Title: CL 72:5

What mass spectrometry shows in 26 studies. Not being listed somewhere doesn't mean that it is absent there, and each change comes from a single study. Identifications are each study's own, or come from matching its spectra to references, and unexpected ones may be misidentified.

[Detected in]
retina (Mus musculus)  4 studies
kidney (Mus musculus)  2 studies
sciatic nerve (Mus musculus)  2 studies
liver (Mus musculus)  2 studies
skeletal muscle (Mus musculus)  2 studies
Huh7 cells (Homo sapiens)  1 study
Huh-7 Lok cells (Homo sapiens)  1 study
GSC 8-11 cells (Homo sapiens)  1 study
skeletal muscle (Homo sapiens)  1 study
muscle (Homo sapiens)  1 study
blood plasma (Homo sapiens)  1 study
BT-549 cells (Homo sapiens)  1 study
HT-1080 cells (Homo sapiens)  1 study
blood plasma (Mus musculus)  1 study
dorsal root ganglion (Mus musculus)  1 study
epididymal adipose tissue (Mus musculus)  1 study
cerebral cortex (Mus musculus)  1 study
RAW264.7 cells (Mus musculus)  1 study
heart (Mus musculus)  1 study
inguinal adipose tissue (Mus musculus)  1 study
perigonadal adipose tissue (Mus musculus)  1 study
cerebrum (Mus musculus)  1 study
spinal cord (Mus musculus)  1 study
cultured cells (Mycoplasma mycoides)  1 study
distal colon (Rattus norvegicus)  1 study
colon (Rattus norvegicus)  1 study
intestinal neoplasm (Rattus norvegicus)  1 study

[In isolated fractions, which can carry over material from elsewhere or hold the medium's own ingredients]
frontal cortex, extracellular vesicles (Homo sapiens)  1 study
RAW264.7 cells, mitochondria (Mus musculus)  1 study
RAW264.7 cells, nucleus (Mus musculus)  1 study
gastrocnemius muscle, mitochondria (Rattus norvegicus)  1 study

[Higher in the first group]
aged (112 weeks) vs young (8 weeks) [liver of male C57BL/6J mice]: 1.5x (n=5)
mdx/mTR vs wild type [tibialis anterior muscle of mice]: 1.8x (n=6)

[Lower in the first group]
aged (112 weeks) vs young (8 weeks) [cerebral cortex of male C57BL/6J mice]: 1.6x (n=5)
fish oil vs control [colon of rats]: 2.3x (n=3)
high cholesterol/high fat diet vs normal diet, both Ldlr knockout [thioglycollate-elicited peritoneal macrophages of male mice]: 1.6x (n=9)
Ldlr knockout vs wild type, both on high cholesterol/high fat diet [thioglycollate-elicited peritoneal macrophages of male mice]: 1.6x (n=9)